ATP synthase subunit (F7BYD1), Equus caballus

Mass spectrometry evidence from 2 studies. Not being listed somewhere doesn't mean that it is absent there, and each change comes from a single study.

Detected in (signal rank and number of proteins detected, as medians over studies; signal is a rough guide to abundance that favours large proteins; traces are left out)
• deep digital flexor tendon — rank 410 of 3900 (1 study)
• superficial digital flexor tendon — rank 550 of 4600 (1 study)
• common digital extensor tendon — rank 530 of 3800 (1 study)
• articular cartilage — rank 660 of 3000 (1 study)